**Iws1 Protein IWS1 homolog in Mus musculus [Q8C1D8] (entries 1 to 165 of 330)**

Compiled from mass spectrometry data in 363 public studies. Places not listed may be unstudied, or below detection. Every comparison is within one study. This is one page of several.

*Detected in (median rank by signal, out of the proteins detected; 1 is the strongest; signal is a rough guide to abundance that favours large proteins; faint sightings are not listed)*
- γδT17 cells: #510 of 6100 (1 study)
- somites: #620 of 7500 (1 study)
- anterior presomitic mesoderm: #630 of 7500 (1 study)
- posterior presomitic mesoderm: #630 of 7400 (1 study)
- hepatoma cells: #1000 of 8600 (1 study)
- spinal cord stem cell cultures: #1000 of 4900 (1 study)
- MH22a cells: #1200 of 6300 (1 study)
- spermatocytes: #1300 of 7000 (1 study)
- lymph node T cells: #1400 of 7000 (1 study)
- C2C12 cells: #1400 of 7200 (1 study)
- pluripotent stem cells: #1500 of 7000 (1 study)
- ear dermis: #820 of 2000 (1 study)
- KP-1 cells: #1100 of 3600 (1 study)
- activated CD4+ T cells: #1300 of 4600 (2 studies, 1200 to 1300)
- thymus: #1700 of 7800 (3 studies, 1300 to 2500)
- hematopoietic stem cells: #1400 of 5100 (2 studies, 1000 to 1800)
- T cells: #1600 of 6100 (3 studies, 1000 to 1700)
- E0771 cells: #1600 of 6000 (1 study)
- CD4+ T cells: #1700 of 6600 (8 studies, middle half 1500 to 2000)
- neural stem cells: #1700 of 6500 (2 studies, 880 to 2500)
- mIMCD-3 cells: #1500 of 5100 (2 studies, 1500 to 1600)
- spleen B cells: #1700 of 5900 (2 studies, 1500 to 1900)
- inhibitory forebrain neurons: #1400 of 3800 (1 study)
- neocortex: #1600 of 5100 (1 study)
- lung adenocarcinoma cells: #1700 of 5500 (1 study)
- activated B cells: #2000 of 7800 (2 studies, 1900 to 2000)
- BMA3.1A7 cells: #1700 of 5500 (1 study)
- KPK cells: #1400 of 3700 (1 study)
- bone marrow: #2000 of 7600 (2 studies, 730 to 3300)
- embryo head: #2000 of 7400 (1 study)
- ovary: #2100 of 7900 (1 study)
- leukemia stem cells: #1800 of 6100 (2 studies, 1800 to 1900)
- induced regulatory T cells: #1500 of 3800 (1 study)
- Th17 cells: #1600 of 4600 (2 studies, 1200 to 2000)
- naive CD4+ T cells: #1500 of 3800 (1 study)
- IMG microglial cells: #2100 of 7700 (2 studies, 1800 to 2500)
- B cells: #1900 of 6000 (3 studies, 1000 to 2100)
- spermatogonia: #1900 of 5900 (2 studies, 1800 to 2000)
- CD8+ T cells: #2000 of 6500 (14 studies, middle half 1700 to 2100)
- round spermatids: #2000 of 6100 (2 studies, 1700 to 2200)
- forebrain excitatory neurons: #1700 of 4700 (1 study)
- head: #2000 of 5800 (1 study)
- Neuro-2a cells: #2200 of 6900 (3 studies, 1700 to 2500)
- small intestine: #2000 of 6000 (2 studies, 1700 to 2300)
- spinal cord neural stem cells: #1900 of 5400 (1 study)
- mast cells: #2100 of 6600 (1 study)
- lineage-negative bone marrow cells: #1700 of 4000 (1 study)
- intestine: #2400 of 7800 (2 studies, 2000 to 2800)
- back skin dermis: #1200 of 1900 (1 study)
- neuroblastoma tumor: #2500 of 8200 (2 studies, 1600 to 3400)
- spleen T cells: #1600 of 3300 (1 study)
- LLC cells: #2000 of 5500 (1 study)
- blood progenitor cells: #2500 of 8300 (1 study)
- bone marrow pro/pre-B cells: #1800 of 4200 (1 study)
- microglia: #2300 of 6300 (7 studies, 2000 to 3500)
- CGR8 cells: #2200 of 6000 (1 study)
- naive CD8+ T cells: #2000 of 4700 (2 studies, 1700 to 2300)
- pancreatic cancer cells: #2500 of 7100 (1 study)
- cytotoxic T cells: #2400 of 6600 (5 studies, 2100 to 3500)
- kidney medullary cells: #1900 of 4200 (1 study)
- Th2 cells: #2500 of 7200 (2 studies, 2300 to 2800)
- testis: #2500 of 7200 (5 studies, 1800 to 3100)
- cortical neurons (Mus musculus with West Nile virus): #2100 of 4800 (1 study)
- peritoneal mast cells: #2100 of 4700 (1 study)
- cortical neurons: #2400 of 6000 (5 studies, 1900 to 3700)
- pre-B cells: #1700 of 3000 (2 studies, 1600 to 1700)
- marginal zone B cells: #2100 of 4900 (1 study)
- RAW264.7 cells: #2200 of 5300 (3 studies, 2200 to 2800)
- splenic marginal zone B cells: #2100 of 4900 (1 study)
- AML12 cells: #2300 of 5600 (2 studies, 2200 to 2400)
- J774A.1 cells: #2400 of 5900 (1 study)
- MEF cells: #2200 of 5100 (1 study)
- embryonic stem cells: #2200 of 5000 (25 studies, middle half 1800 to 2400)
- embryonic fibroblasts: #2500 of 6400 (18 studies, middle half 2100 to 2800)
- embryonic cerebral cortex: #2500 of 6200 (2 studies, 2200 to 2800)
- muscle stem cells: #2400 of 5900 (2 studies, 2100 to 2800)
- spinal cord macrophages: #2900 of 8400 (1 study)
- pancreatic islets: #2900 of 8400 (3 studies, 2900 to 3600)
- Pfa1 cells: #2000 of 4100 (1 study)
- spleen: #2700 of 7000 (10 studies, middle half 2600 to 2900)
- brain endothelial cells: #2300 of 5200 (2 studies, 1800 to 2800)
- macrophages: #2400 of 5500 (2 studies)
- cardiac outflow tract: #2600 of 6200 (1 study)
- retina: #2200 of 4500 (9 studies, middle half 2100 to 2500)
- BV-2 cells: #2600 of 6200 (3 studies, 2500 to 4800)
- neural retina: #2600 of 6200 (2 studies, 2400 to 2900)
- femur: #2700 of 6200 (1 study)
- GT1-7 cells: #2200 of 4200 (1 study)
- blood basophils: #2100 of 3700 (1 study)
- podocytes: #3000 of 7400 (1 study)
- MIN6 cells: #3200 of 8300 (1 study)
- immortalized bone marrow-derived macrophages: #2600 of 5700 (2 studies, 2200 to 3100)
- liver sinusoidal endothelial cells: #2800 of 6500 (1 study)
- gastruloids: #2500 of 5000 (1 study)
- large intestine: #3000 of 7300 (1 study)
- intestinal epithelial cells: #3000 of 7300 (1 study)
- bone marrow-derived macrophages: #2900 of 6300 (5 studies, 2400 to 4000)
- intestinal crypts: #2300 of 4100 (1 study)
- glomerulus: #2800 of 6100 (3 studies, 1000 to 3800)
- hepatocytes: #2900 of 6600 (3 studies, 2100 to 4500)
- lung tumor: #2600 of 5000 (2 studies, 2400 to 2700)
- tenocytes: #2900 of 6200 (1 study)
- T-cell blasts: #2400 of 4100 (1 study)
- CLU177 cells: #2400 of 4100 (1 study)
- natural killer cells: #2500 of 4600 (1 study)
- primary myoblasts: #2600 of 5000 (2 studies, 2300 to 2900)
- forebrain: #3200 of 7600 (1 study)
- fibroblasts: #2900 of 6400 (2 studies, 2700 to 3200)
- LM3 cells: #2800 of 5800 (1 study)
- Hepa 1-6 cells: #2900 of 6100 (2 studies, 1300 to 4500)
- Paneth cells: #2500 of 4600 (1 study)
- iKras PDAC cells: #2700 of 5100 (1 study)
- cancer-associated fibroblasts: #2800 of 5500 (1 study)
- embryo: #2800 of 5400 (2 studies, 2000 to 3500)
- NIH-3T3 cells: #3000 of 6200 (4 studies, 2500 to 3100)
- forearm bone: #3000 of 6400 (1 study)
- skin fibroblasts: #2800 of 5400 (1 study)
- pelvis: #3000 of 6100 (1 study)
- astrocytes: #3200 of 6800 (2 studies, 2500 to 3900)
- B16-F10 cells: #3300 of 7400 (1 study)
- blastocyst: #2600 of 4400 (3 studies, 2500 to 2900)
- preCFU-E bone marrow progenitors: #2600 of 4400 (1 study)
- cerebellum: #3200 of 6600 (5 studies, 2300 to 4000)
- lung neutrophils: #2500 of 3800 (1 study)
- activated splenocytes: #2800 of 5000 (1 study)
- liver endothelial cells: #2600 of 4100 (1 study)
- colon: #3600 of 8200 (4 studies, 2700 to 4900)
- Paneth cells (Mus musculus with Salmonella enterica): #2700 of 4600 (1 study)
- visceral adipose tissue: #3800 of 8700 (1 study)
- preMegE bone marrow progenitors: #2600 of 4200 (1 study)
- subcutaneous adipose tissue: #3800 of 8700 (1 study)
- midbrain: #2900 of 5100 (1 study)
- hematopoietic progenitor cells: #3400 of 6600 (1 study)
- peritoneal exudate cells: #2900 of 4700 (1 study)
- bone marrow monocytes: #2700 of 4100 (1 study)
- paw skin: #3500 of 6900 (2 studies, 3400 to 3600)
- brown adipose tissue: #3700 of 7900 (1 study)
- bone marrow inflammatory monocytes: #3400 of 6700 (1 study)
- small cell lung cancer cells: #3200 of 5700 (1 study)
- stomach: #3800 of 7700 (3 studies, 3600 to 5300)
- MutuDC cells: #3500 of 6400 (1 study)
- hippocampus: #3700 of 7300 (5 studies, 2100 to 4900)
- bEnd.3 cells: #3200 of 5300 (2 studies, 2600 to 3700)
- heart: #3100 of 4900 (5 studies, 2500 to 4000)
- soleus muscle: #3000 of 4800 (1 study)
- striatum: #3700 of 7000 (2 studies, 3000 to 4400)
- colon (Mus musculus with Citrobacter rodentium): #3000 of 4700 (1 study)
- lung fibroblasts: #3700 of 7100 (1 study)
- gonadal white adipocytes: #3900 of 7600 (1 study)
- Ba/F3 cells: #3200 of 5300 (2 studies, 3200 to 3300)
- hippocampal neurons: #4000 of 8000 (1 study)
- AML cells: #3300 of 5600 (1 study)
- blood myeloid cells: #3500 of 6000 (1 study)
- lung: #3700 of 6600 (11 studies, middle half 3300 to 4100)
- Hoxb8 progenitor cells: #3100 of 4800 (1 study)
- ML-1 cells: #3800 of 7000 (1 study)
- immortalized macrophages: #3200 of 4900 (1 study)
- Hoxb8-derived macrophages: #3000 of 4300 (1 study)
- kidney: #3800 of 7000 (8 studies, middle half 3200 to 4400)
- thoracic aorta: #4100 of 7900 (1 study)
- dorsal root ganglion: #4400 of 8800 (2 studies, 4100 to 4700)
- brain: #4000 of 7400 (11 studies, middle half 3300 to 5200)
- liver: #3800 of 6600 (27 studies, middle half 3300 to 4400)
- cerebral cortex: #3900 of 6800 (5 studies, 1500 to 5800)
- skeletal muscle: #4100 of 7500 (2 studies, 2900 to 5300)